Title: Serine-threonine kinase receptor-associated protein (STRAP) in Equus caballus

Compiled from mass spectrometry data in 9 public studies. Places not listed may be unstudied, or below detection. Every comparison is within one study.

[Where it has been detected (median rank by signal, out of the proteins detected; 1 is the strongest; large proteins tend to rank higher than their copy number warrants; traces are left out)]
• myofibroblasts	rank 490 of 3200 (1 study)
• right ventricle	rank 710 of 4600 (1 study)
• yolk sac fluid	rank 280 of 660 (1 study)
• left ventricle	rank 670 of 3600 (2 studies, 650 to 680)
• superficial digital flexor tendon	rank 760 of 4600 (1 study)
• right atrium	rank 760 of 3900 (2 studies, 750 to 770)
• left atrium	rank 740 of 3100 (3 studies, 660 to 760)
• common digital extensor tendon	rank 850 of 3800 (1 study)
• deep digital flexor tendon	rank 970 of 3900 (1 study)
• synovial fluid	rank 410 of 670 (1 study)
• endometrium	rank 1200 of 2000 (1 study)
• articular cartilage	rank 1600 of 3000 (1 study)